== Arabidopsis thaliana APY3 Probable apyrase 3 [Q9XI62] ==

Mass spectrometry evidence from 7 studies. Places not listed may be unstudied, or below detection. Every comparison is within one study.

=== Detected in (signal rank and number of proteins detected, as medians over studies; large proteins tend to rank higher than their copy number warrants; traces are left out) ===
root  #2700 of 7100 (4 studies, 1800 to 4400)

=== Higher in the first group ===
10 mM KNO3 vs 1 mM KNO3, in anac mutant, in roots of 11-day-old Arabidopsis thaliana seedlings: 2.1x (n=3)
snap33-1 mutant vs wild type, in 12-day-old Arabidopsis thaliana seedlings: 4.2x (n=3)

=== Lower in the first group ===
proUBQ10::sfGFP-MfnG (OMY-producing) vs wild type, in roots of 14-day-old Arabidopsis thaliana seedlings grown on MS Gelzan plates: 1.7x (n=3)
48 h white light vs 0 h (etiolated), in whole seedlings of Arabidopsis thaliana Col-0 grown 3 days in the dark: 17x (n=3)
72 h white light vs 0 h (etiolated), in whole seedlings of Arabidopsis thaliana Col-0 grown 3 days in the dark: 21x (n=3)
96 h white light vs 0 h (etiolated), in whole seedlings of Arabidopsis thaliana Col-0 grown 3 days in the dark: 17x (n=3)
carbon starvation vs control with carbon, in atg8 nine-gene mutant, in Arabidopsis thaliana plants: 4.4x (n=4)